== Macaca mulatta GAPDHS, Glyceraldehyde-3-phosphate dehydrogenase [F6Q1J4] ==

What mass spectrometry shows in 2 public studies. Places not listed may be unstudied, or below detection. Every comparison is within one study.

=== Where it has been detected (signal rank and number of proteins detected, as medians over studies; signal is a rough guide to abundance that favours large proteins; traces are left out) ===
aortic arch	no. 790 of 4800 (1 study)
seminal plasma	no. 660 of 1600 (1 study)
heart	no. 1100 of 3300 (1 study)
frontal pole	no. 2100 of 6000 (1 study)